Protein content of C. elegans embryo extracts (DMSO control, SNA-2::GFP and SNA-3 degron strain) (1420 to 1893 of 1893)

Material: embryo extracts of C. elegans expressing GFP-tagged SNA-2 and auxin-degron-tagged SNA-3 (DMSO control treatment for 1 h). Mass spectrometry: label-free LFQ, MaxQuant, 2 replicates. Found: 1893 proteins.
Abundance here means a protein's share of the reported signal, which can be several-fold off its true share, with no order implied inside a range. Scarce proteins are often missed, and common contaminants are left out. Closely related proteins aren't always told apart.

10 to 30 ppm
gene	protein
alh-12	Aldehyde dehydrogenase domain-containing protein
alkb-8	Fe2OG dioxygenase domain-containing protein
arl-1	ADP-ribosylation factor-like protein 1
asp-1	Aspartic protease 1
atg-4.1	Cysteine protease atg-4.1
C09F9.2	EGF-like domain-containing protein
C25A11.2	BTB domain-containing protein
cdc-73	Cell division cycle protein 73
CELE_F22G12.4	ANK_REP_REGION domain-containing protein
CELE_F32D8.4	PIH1 N-terminal domain-containing protein
CELE_F33E2.6	DUF3707 domain-containing protein
CELE_F45F2.9	5'-deoxynucleotidase HDDC2
CELE_H14E04.2	Winged helix-turn-helix domain-containing protein
CELE_H35B03.2	Ribonuclease P protein subunit p30
CELE_H42K12.3	Apple domain-containing protein
CELE_K05C4.7	Armadillo repeat-containing protein 1
CELE_R74.8	RING-type domain-containing protein
CELE_T16G1.9	EIF3k
CELE_T24B8.7	Ubiquitin carboxyl-terminal hydrolase
CELE_W06B4.1	Lipase_3 domain-containing protein
CELE_Y17G7B.3	hydroxyacylglutathione hydrolase
CELE_Y23H5B.5	U3 small nucleolar RNA-associated protein 15 homolog
CELE_Y49F6C.8	Mediator of RNA polymerase II transcription subunit 21
CELE_Y53C12A.10	tRNA-uridine aminocarboxypropyltransferase 1
CELE_Y54E2A.4	Activating signal cointegrator 1 complex subunit 3
CELE_Y69A2AR.16	Exportin-4
CELE_Y82E9BR.14	Glycolipid transfer protein domain-containing protein
CELE_Y92H12A.5	tRNA (32-2'-O)-methyltransferase regulator THADA
CELE_Y97E10AR.6	BSD domain-containing protein
cht-1	Probable endochitinase
cisd-1	CDGSH iron-sulfur domain-containing protein 2 homologue
cox-5A	Cytochrome c oxidase subunit 5A, mitochondrial
cpt-1	carnitine O-palmitoyltransferase
crn-2	Deoxyribonuclease TATDN1
csc-1	Chromosome segregation and cytokinesis defective protein 1
cyp-31a3	CYtochrome P450 family
daf-25	Dauer abnormal formation protein 25
ddp-1	Mitochondrial import inner membrane translocase subunit Tim8
dhps-1	Deoxyhypusine synthase
dnc-1	Dynactin subunit 1
dnj-30	J domain-containing protein
dod-18	Nucleotide PPase
dpy-28	Condensin complex subunit 1
efhd-1	EF-hand domain-containing protein
eif-2bdelta	Translation initiation factor eIF2B subunit delta
eif-2bepsilon	Translation initiation factor eIF2B subunit epsilon
ekl-1	Tudor domain-containing protein
era-1	Embryonic mRna (mRNA) Anterior
etc-1	E3 ubiquitin-protein ligase etc-1
exos-9	Exosome complex component RRP45
F55F8.3	Periodic tryptophan protein 2 homolog
gfm-1	Elongation factor G, mitochondrial
glb-1	Globin-like protein
glh-4	ATP-dependent RNA helicase glh-4
gpa-16	Guanine nucleotide-binding protein alpha-16 subunit
grp-1	GTP exchange factor for ARFs 1
heh-1	Putative protein heh-1
hid-1	HID-1
hmr-1	Cadherin-related hmr-1
hoe-1	Zinc phosphodiesterase ELAC protein 2 homolog
hsp-12.2	Heat shock protein Hsp-12.2
hsp-25	SHSP domain-containing protein
imph-1	K Homology domain-containing protein
ints-2	INTegrator complex Subunit homolog
ints-3	SOSS complex subunit A homolog
jmjd-5	JmjC domain-containing protein 5
lec-2	32 kDa GBP
let-721	Electron transfer flavoprotein-ubiquinone oxidoreductase, mitochondrial
lpd-7	Pescadillo homolog
mboa-6	Lysophospholipid acyltransferase 5
mdt-17	Mediator of RNA polymerase II transcription subunit 17
metr-1	Probable methionine synthase
mlt-8	Uncharacterized protein
mog-5	Probable pre-mRNA-splicing factor ATP-dependent RNA helicase mog-5
mon-2	Monensin-resistant homolog 2
mrps-9	Small ribosomal subunit protein uS9m
nos-3	Nanos-type domain-containing protein
npp-11	Nsp1_C domain-containing protein
npp-24	Protein npp-24
nsun-1	26S rRNA (cytosine-C(5))-methyltransferase nsun-1
ntl-11	CCR4-NOT transcription complex subunit 11
odr-4	Odorant response abnormal protein 4
pch-2	Putative pachytene checkpoint protein 2
pcp-5	Prolyl carboxy peptidase like protein 5
phb-2	Mitochondrial prohibitin complex protein 2
pkc-3	Protein kinase C-like 3
ppfr-2	Protein Phosphatase Four Regulatory subunit
ppw-2	Piwi-like protein
prmt-7	Protein arginine N-methyltransferase 7
prp-3	U4/U6 small nuclear ribonucleoprotein Prp3
psf-1	Probable DNA replication complex GINS protein PSF1
rbm-22	Pre-mRNA-splicing factor RBM22
rnp-3	RRM domain-containing protein
row-1	C2H2-type domain-containing protein
rpb-8	Probable DNA-directed RNA polymerases I, II, and III subunit RPABC3
sacy-1	RNA helicase
sbds-1	Ribosome maturation protein SBDS
sftb-6	Splicing factor 3B subunit 6-like protein
sin-3	Paired amphipathic helix protein sin-3
sluh-7	Pre-mRNA-splicing factor SLU7
snr-7	Probable small nuclear ribonucleoprotein G
sqv-1	UDP-glucuronate decarboxylase
src-1	Tyrosine protein-kinase src-1
ssup-72	RNA polymerase II subunit A C-terminal domain phosphatase ssup-72
swsn-4	SWI/SNF chromatin remodeling complex core catalytic subunit swsn-4
T03F6.3	Glucosamine-6-phosphate deaminase
tag-123	Transmembrane 9 superfamily member
tag-153	NOT2/NOT3/NOT5 C-terminal domain-containing protein
tgt-2	Queuine tRNA-ribosyltransferase accessory subunit 2
tomm-40	Mitochondrial import receptor subunit TOM40 homolog
trm-2a	tRNA (uracil(54)-C(5))-methyltransferase
tsg-101	Tumor susceptibility gene 101 protein
tspo-1	TspO/MBR family protein
tsr-1	Xpo1 domain-containing protein
ttc-4	Cns1/TTC4 wheel domain-containing protein
ubc-1	Ubiquitin-conjugating enzyme E2 1
ubr-1	E3 ubiquitin-protein ligase ubr-1
vps-16	Vacuolar protein sorting-associated protein 16 homolog
wdfy-2	WD repeat and FYVE domain-containing protein 2
ykt-6	YKT6 (Yeast v-SNARE) homolog
zig-12	Ig-like domain-containing protein
ZK353.9	PITH domain-containing protein ZK353.9

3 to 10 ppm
gene	description
aak-2	5'-AMP-activated protein kinase catalytic subunit alpha-2
aakg-2	CBS domain-containing protein
acn-1	Inactive angiotensin-converting enzyme-related protein
acs-11	Fatty Acid CoA Synthetase family
act-5	Actin
agef-1	SEC7 domain-containing protein
agxt-1	Serine--pyruvate aminotransferase
aipr-1	AIP/AIPL N-terminal FKBP-type PPIase domain-containing protein
akap-1	KH domain-containing protein akap-1
algn-5	dolichyl-phosphate beta-glucosyltransferase
alh-13	Probable delta-1-pyrroline-5-carboxylate synthase
alh-5	Aldehyde dehydrogenase
aman-2	Alpha-mannosidase
ampd-1	AMP deaminase
apc-17	Anaphase-promoting complex subunit 1
asd-2	RNA-binding protein asd-2
aspm-1	Calponin-homology (CH) domain-containing protein
atad-3	ATPase family AAA domain-containing protein 3
ate-1	Arginyl-tRNA--protein transferase 1
atg-16.1	Autophagic-related protein 16.1
atx-3	Ataxin-3 homolog
B0511.6	ATP-dependent RNA helicase
B0564.2	Fe2OG dioxygenase domain-containing protein
brap-2	BRCA1-associated protein homolog 2
bud-31	Protein BUD31 homolog
bus-5	dTDP-D-glucose 4,6-dehydratase
C01B10.9	Bis(5'-adenosyl)-triphosphatase
C01G10.9	Methylthioribose-1-phosphate isomerase
C06A6.2	MADF domain-containing protein
C06E1.9	Uncharacterized protein C06E1.9
C08F8.3	Uncharacterized protein
C18F10.7	Ankyrin repeat domain-containing protein
C32D5.10	Uncharacterized RING finger protein C32D5.10
C33A12.3	UPF0462 protein C4orf33 homolog
C33G3.4	Probable beta-mannosidase
C35A5.11	DUF281 domain-containing protein
C44H4.4	Chorein N-terminal domain-containing protein
C47D12.2	Dymeclin
C50F4.16	Uridine diphosphate glucose pyrophosphatase NUDT14
C54G4.9	RAP domain-containing protein
C56C10.7	Probable trafficking protein particle complex subunit 13 homolog
cash-1	Striatin N-terminal domain-containing protein
ccdc-47	PAT complex subunit CCDC47
cdk-12	Cyclin-dependent kinase 12
cdkr-3	CDK5RAP3 protein homolog
CELE_D1005.2	UTP--glucose-1-phosphate uridylyltransferase
CELE_D2005.4	TPR_REGION domain-containing protein
CELE_F15B10.3	BTB domain-containing protein
CELE_F18A1.7	Chondroitin proteoglycan 4 domain-containing protein
CELE_F33H2.6	Regulator of microtubule dynamics protein 1
CELE_F35A5.8	SH3 domain-containing GRB2-like protein B1
CELE_F39H11.1	Craniofacial development protein 1
CELE_F39H2.3	Aminomethyltransferase folate-binding domain-containing protein
CELE_F40F4.7	N-terminal methionine N(alpha)-acetyltransferase NatE
CELE_F40F8.11	NADAR domain-containing protein
CELE_F42A9.8	CBFD_NFYB_HMF domain-containing protein
CELE_F53F1.3	NADP-dependent oxidoreductase domain-containing protein
CELE_F57C2.5	Strictosidine synthase conserved region domain-containing protein
CELE_K04C2.2	DNA polymerase V
CELE_K09E2.3	DUF1513 domain-containing protein
CELE_M01F1.9	Arrestin_N domain-containing protein
CELE_M106.3	Prostaglandin reductase 2
CELE_R09F10.8	DOMON domain-containing protein
CELE_R10E4.1	BTB domain-containing protein
CELE_R186.3	ADP-ribosylation factor-related protein 1
CELE_R53.5	Peroxiredoxin-like 2A
CELE_T05D4.2	F-box associated domain-containing protein
CELE_T09B4.8	Alanine--glyoxylate aminotransferase 2, mitochondrial
CELE_T21B10.3	THO complex subunit 2
CELE_T24G10.2	DM2 domain-containing protein
CELE_W09D10.4	Protein phosphatase
CELE_Y39B6A.10	Uncharacterized protein
CELE_Y41D4A.4	Transmembrane 9 superfamily member
CELE_Y46E12BL.2	Ribosomal RNA-processing protein 12-like conserved domain-containing protein
CELE_Y53C12B.1	U3 small nucleolar RNA-associated protein 13 C-terminal domain-containing protein
CELE_Y55F3BR.1	ATP-dependent RNA helicase DDX1
CELE_Y57G11C.43	Protein KTI12 homolog
CELE_Y71F9AL.12	UAE_UbL domain-containing protein
CELE_Y73C8B.2	AB hydrolase-1 domain-containing protein
CELE_ZK829.7	Enoyl reductase (ER) domain-containing protein
cest-33	Esterase cest-33
cfim-2	RRM domain-containing protein
chtb-1	Chitin binding domain (ChtBD2) containing chtb-1
cid-1	4Fe-4S ferredoxin-type domain-containing protein
cip-2a	CIP2A N-terminal domain-containing protein
clpf-1	Protein clpf-1
cogc-4	Conserved oligomeric Golgi complex subunit 4
cox-6b	Cytochrome oxidase c subunit VIb
cpsf-1	Probable cleavage and polyadenylation specificity factor subunit 1
cth-2	Putative cystathionine gamma-lyase 2
cul-4	Cullin-4
cul-5	Cullin-5
cyh-1	Cyclin-H
cyn-16	Spliceosome-associated protein CWC27 homolog
dbt-1	Lipoamide acyltransferase component of branched-chain alpha-keto acid dehydrogenase complex, mitochondrial
dcaf-1	DDB1- and CUL4-associated factor homolog 1
dct-18	DAF-16/FOXO Controlled, germline Tumor affecting
deb-1	Vinculin
denn-4	DENN domain type RAB GEF
dhp-2	Dihydropyrimidinase 2
dpy-23	AP-2 complex subunit mu
drh-1	Dicer-related helicase
drr-2	RRM domain-containing protein
ebax-1	SWIM-type domain-containing protein
ech-2	Enoyl-CoA hydratase domain-containing protein 3, mitochondrial
edg-1	Protein edg-1
ehs-1	EHS-1
emg-1	Ribosomal RNA small subunit methyltransferase nep-1
exos-4.1	Putative exosome complex component RRP41
F13B12.1	IWS1-like protein
F46B6.12	UPF0587 protein F46B6.12
F58H1.3	Enolase-phosphatase E1
fnip-2	UDENN FNIP1/2-type domain-containing protein
frg-1	Protein FRG1 homolog
fubl-3	K Homology domain-containing protein
fzr-1	Fizzy-related protein homolog
fzy-1	WD repeat-containing protein fzy-1
gcy-6	Receptor-type guanylate cyclase gcy-6
gex-2	Cytoplasmic FMR1-interacting protein homolog
gip-2	Gamma-tubulin interacting protein 2
gldi-1	NLE domain-containing protein
gldi-5	Chondroitin proteoglycan 4 domain-containing protein
glh-2/glh-1	ATP-dependent RNA helicase glh-2
gls-1	Germline survival defective-1
gpr-1/gpr-2	G-protein regulator 1
gst-20	glutathione transferase
gtf-2f2	General transcription factor IIF subunit 2
hda-2	Putative histone deacetylase 2
hda-6	Histone deacetylase 6
henn-1	Small RNA 2'-O-methyltransferase
hex-1	Beta-hexosaminidase A
hex-3	beta-N-acetylhexosaminidase
him-1	Structural maintenance of chromosomes protein 1
hmg-1.2	High mobility group protein 1.2
hmgs-1	Hydroxymethylglutaryl-CoA synthase
hmp-2	Beta-catenin-like protein hmp-2
hpo-27	Maestro heat-like repeat-containing protein family member 1 homolog
hpo-31	CCA tRNA nucleotidyltransferase 1, mitochondrial
hpo-35	PB1 domain-containing protein
ifa-3	Intermediate filament protein ifa-3
ifb-1	Intermediate filament protein ifb-1
ife-4	Eukaryotic translation initiation factor 4E-4
ints-8	INTegrator complex Subunit homolog
ivns-1	BTB domain-containing protein
kdp-1	KASH (Klarsicht/ANC-1/Syne Homology) Domain Protein
knl-3	Kinetochore NuLl
kynu-1	Kynureninase
let-60	Ras protein let-60
let-611	DNA-directed RNA polymerase III subunit RPC3
let-630	Small ribosomal subunit protein mS39
lgg-2	Protein lgg-2
lgmn-1	legumain
lmtr-5	Late endosomal/lysosomal adaptor and MAPK and MTOR activator 5
luc-7l3	Luc7-like protein 3
mafr-1	Repressor of RNA polymerase III transcription MAF1
maph-1.1	Microtubule-associated protein homolog maph-1.1
mbd-2	Methyl-CpG binding protein 2/3 C-terminal domain-containing protein
mce-1	Methylmalonyl-CoA epimerase, mitochondrial
mdf-1	MAD (Yeast Mitosis arrest DeFicient) related
mdt-22	Mediator of RNA polymerase II transcription subunit 22
mec-7	Tubulin beta-1 chain
mec-8	Mec-8 protein
mei-1	Meiotic spindle formation protein mei-1
melo-1	RRM domain-containing protein
metl-18	protein-histidine N-methyltransferase
mlst-8	Target of rapamycin complex subunit lst8
mob-4	MOB-like protein phocein
moc-1	MoaB/Mog domain-containing protein
mre-11	Double-strand break repair protein mre-11
mrp-7	Multidrug resistance protein mrp-7
mrps-22	Mitochondrial Ribosomal Protein, Small
mrps-23	Small ribosomal subunit protein mS23
mrps-5	Small ribosomal subunit protein uS5m
msh-2	DNA mismatch repair proteins mutS family domain-containing protein
mut-7	Exonuclease mut-7
natb-1	N-alpha-acetyltransferase 20
natc-1	Protein MAK10 homolog
ncam-1	NCAM (Neural cell adhesion molecule) homolog
ndab-2	Acyl carrier protein
ndc-80	Kinetochore protein ndc-80
ndrr-1	Protein NDRG3
ndx-4	Bis(5'-nucleosyl)-tetraphosphatase [asymmetrical]
ngp-1	Nucleolar GTP-binding protein 2
nobh-1	RNA-binding protein NOB1
npp-10	Nuclear pore complex protein Nup98-Nup96
npp-12	BIG2 domain-containing protein
npp-15	Nuclear pore complex protein 15
ntl-9	CCR4-NOT transcription complex subunit 9
nucl-1	Nucleolin homolog 1
nuo-2	NADH dehydrogenase [ubiquinone] iron-sulfur protein 3, mitochondrial
nuo-5	NADH-ubiquinone oxidoreductase 75 kDa subunit, mitochondrial
obr-4	Oxysterol-binding protein
ooc-5	Torsin-like protein
otub-3	OTU domain-containing protein
panl-2	PolyA-specific ribonuclease subunit panl-2
panl-3	PAN2-PAN3 deadenylation complex subunit PAN3
pat-4	Integrin-linked protein kinase homolog pat-4
pcyt-2.1	ethanolamine-phosphate cytidylyltransferase
perm-2	Secreted protein
pfkb-1.2	6-phosphofructo-2-kinase/fructose-2,6-bisphosphatase
pho-5	Putative acid phosphatase 5
pix-1	SH3 domain-containing protein
pkhm-2	RUN domain-containing protein
png-1	Peptide-N(4)-(N-acetyl-beta-glucosaminyl)asparagine amidase
pnp-1	Purine nucleoside phosphorylase
prp-38	Pre-mRNA-splicing factor 38
prpf-4	Serine/threonine-protein kinase PRP4 homolog
psr-1	Bifunctional arginine demethylase and lysyl-hydroxylase psr-1
ptp-2	Tyrosine-protein phosphatase non-receptor type ptp-2
puf-9	PUM-HD domain-containing protein
rad-50	DNA repair protein rad-50
rae-1	mRNA export factor rae-1
rbm-25	RRM domain-containing protein
rbm-39	RRM domain-containing protein
rcor-1	REST corepressor rcor-1
rep-1	Rab proteins geranylgeranyltransferase component A 1
rips-1	Methyltransferase domain-containing protein
rnh-2	Ribonuclease H2 subunit A
rnp-5	RRM domain-containing protein
rnp-7	U1 small nuclear ribonucleoprotein 70 kDa
rrf-1	RNA-directed RNA polymerase
rsd-3	ENTH domain-containing protein
san-1	BUB1 N-terminal domain-containing protein
sax-2	MOR2-PAG1_N domain-containing protein
sax-7	Neuroglian
scc-1	Sister chromatid cohesion protein 1
scyl-1	Protein kinase domain-containing protein
sec-16A.1	Protein transport protein sec-16A.1
sec-16a.2	Protein transport protein sec16
sir-2.1	NAD-dependent protein deacetylase sir-2.1
slmp-1	FHA domain-containing protein
smr-1	Tudor domain-containing protein
smu-1	Smu-1 suppressor of mec-8 and unc-52 protein
snb-1	Synaptobrevin-1
snu-66	SNU (Yeast Small NUclear ribonucleoprotein associated) homolog
soap-1	HEAT repeat-containing protein 5B
spds-1	PABS domain-containing protein
srlf-7	SXP/RAL-2 family protein Ani s 5-like cation-binding domain-containing protein
stip-1	Septin and tuftelin-interacting protein 1 homolog
sto-1	Stomatin-1
sut-6	FHA domain-containing protein
swsn-7	SWI/SNF chromatin remodeling complex subunit swsn-7
symk-1	DUF3453 domain-containing protein
tag-273	LIM zinc-binding domain-containing protein
tbc-1	TBC1 domain family member 23
tbg-1	Tubulin gamma chain
teg-1	GYF domain-containing protein
thoc-2	THO complex subunit 2
tiar-2	RRM domain-containing protein
trcs-2	TRansport of membrane to Cell Surface
trx-2	Probable thioredoxin-2
ttb-1	Transcription initiation factor IIB
ttc-37	TPR_REGION domain-containing protein
ttr-17	Transthyretin-like family protein
ttr-35	Transthyretin-like family protein
ubxn-4	UBX domain-containing protein 4
ucr-2.3	Peptidase M16 N-terminal domain-containing protein
upb-1	Beta-ureidopropionase
uri-1	Unconventional prefoldin RPB5 interactor
vps-18	Vacuolar protein sorting-associated protein 18 homolog
vps-25	Vacuolar protein-sorting-associated protein 25
vps-45	Vacuolar protein sorting-associated protein 45
vwa-8	VWFA domain-containing protein
wbp-2	GRAM domain-containing protein
wdr-5.1	WD repeat-containing protein wdr-5.1
Y43F8C.13	Nucleoside hydrolase
Y45G12B.2	Zinc finger protein-like 1 homolog
ZK673.2	Probable adenylate kinase isoenzyme ZK673.2

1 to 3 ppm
gene	description
abts-1	Anion exchange protein
arle-14	ARF7 effector protein C-terminal domain-containing protein
atg-9	Autophagy-related protein 9
B0024.11	Putative pseudouridine synthase B0024.11
C08F8.9	Uncharacterized protein
C17G10.1	uS12 prolyl 3-hydroxylase
capg-1	Condensin complex subunit capg-1
casc-3	Protein CASC3
cbp-1	Protein cbp-1
cdr-6	CaDmium Responsive
ced-5	CED-5
CELE_F40G12.11	Glutamic acid-rich protein
CELE_F42A6.6	Hikeshi-like domain-containing protein
CELE_K10D3.4	BPTI/Kunitz inhibitor domain-containing protein
CELE_Y37E11AM.4	Ribonuclease P
CELE_Y49A3A.3	tRNA:m(4)X modification enzyme TRM13
CELE_Y52B11A.3	Cytochrome-b5 reductase
CELE_Y59A8B.25	DUF727 domain-containing protein
CELE_Y69A2AR.1	Brix domain-containing protein
CELE_ZK1053.4	SET domain-containing protein
cogc-1	Conserved oligomeric Golgi complex subunit 1
cogc-2	Conserved oligomeric Golgi complex subunit 2
cogc-3	Conserved oligomeric Golgi complex subunit 3
cogc-8	Conserved oligomeric Golgi complex subunit 8
cpna-3	VWFA domain-containing protein
ctf-18	AAA+ ATPase domain-containing protein
dcap-2	m7GpppN-mRNA hydrolase dcap-2
ddx-52	Probable ATP-dependent RNA helicase DDX52
dnj-27	DnaJ homolog subfamily C member 10
emb-30	Abnormal embryogenesis protein 30
F25B5.6	Putative folylpolyglutamate synthase
F38B2.4	Adenylate kinase isoenzyme 1
flad-1	Probable FAD synthase
flcn-1	Folliculin
golg-2	Golgin subfamily A conserved domain-containing protein
hch-1	Zinc metalloproteinase nas-34
hgap-2	Ral GTPase-activating protein subunit alpha/beta N-terminal domain-containing protein
hpd-1	4-hydroxyphenylpyruvate dioxygenase
hum-1	Unconventional myosin-Ie
ints-5	Integrator complex subunit 5
isw-1	Chromatin-remodeling complex ATPase chain isw-1
jhdm-1	JmjC domain-containing histone demethylation protein 1
mat-2	Anaphase-promoting complex subunit 1
mat-3	Cell division cycle protein 23 homolog
mdt-1.2	Mediator of RNA polymerase II transcription subunit 1.2
mel-46	ATP-dependent RNA helicase
mog-1	Probable pre-mRNA-splicing factor ATP-dependent RNA helicase mog-1
mrpl-44	Large ribosomal subunit protein mL44
mrps-10	Small ribosomal subunit protein uS10m
mrps-35	Small ribosomal subunit protein mS35 mitochondrial conserved domain-containing protein
nifk-1	RRM domain-containing protein
nol-9	Polynucleotide 5'-hydroxyl-kinase nol-9
npp-22	Nucleoporin ndc-1
npp-3	Nuclear Pore complex Protein
npp-4	Nucleoporin p58/p45
pnk-4	4'-phosphopantetheine phosphatase
ppfr-1	Serine/threonine-protein phosphatase 4 regulatory subunit 1
puf-12	Pumilio domain-containing protein 12
rbc-2	WD_REPEATS_REGION domain-containing protein
tbc-9	Rab-GAP TBC domain-containing protein
trpp-8	Trafficking protein particle complex subunit 8
trr-1	Transcription-associated protein 1
unc-59	Septin
unc-76	UNC-76
vps-36	Vacuolar protein-sorting-associated protein 36
xrn-1	5-3 exoribonuclease 1
ZK1098.3	Uncharacterized protein ZK1098.3
ZK512.2	Probable ATP-dependent RNA helicase DDX55 homolog
ztf-18	C2H2-type domain-containing protein

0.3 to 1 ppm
gene	protein_name
CELE_F56A11.5	MOSC domain-containing protein
CELE_Y39E4B.10	NR LBD domain-containing protein
coq-6	Ubiquinone biosynthesis monooxygenase COQ6, mitochondrial
gad-1	Gastrulation defective protein 1
gana-1	Alpha-galactosidase
gcc-2	GRIP and coiled-coil domain-containing protein 2
hex-2	beta-N-acetylhexosaminidase
igdb-1/igdb-2	Ig-like and fibronectin type-III domain-containing protein 1
lelo-1	GSKIP domain-containing protein
R05G6.4	Nitric oxide synthase-interacting protein homolog
rme-6	Receptor-mediated endocytosis protein 6
rpc-2	DNA-directed RNA polymerase
tbcd-1	Tubulin-specific chaperone D
vps-33.1	Vacuolar protein sorting-associated protein 33A
vps-34	Phosphatidylinositol 3-kinase catalytic subunit type 3